## LOXL2 (Lysyl oxidase homolog), Canis lupus

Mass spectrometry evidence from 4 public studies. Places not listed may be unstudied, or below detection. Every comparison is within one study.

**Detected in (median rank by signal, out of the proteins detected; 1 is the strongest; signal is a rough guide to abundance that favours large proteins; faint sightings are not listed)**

  endothelial colony-forming cells	no. 4300 of 7200 (1 study)

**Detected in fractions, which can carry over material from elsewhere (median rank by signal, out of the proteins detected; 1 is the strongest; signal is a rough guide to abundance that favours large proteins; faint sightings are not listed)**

  MDCK cells, extracellular vesicles	no. 65 of 680 (2 studies, 41 to 89)
  adipose-derived mesenchymal stem cells, culture medium	no. 110 of 770 (1 study)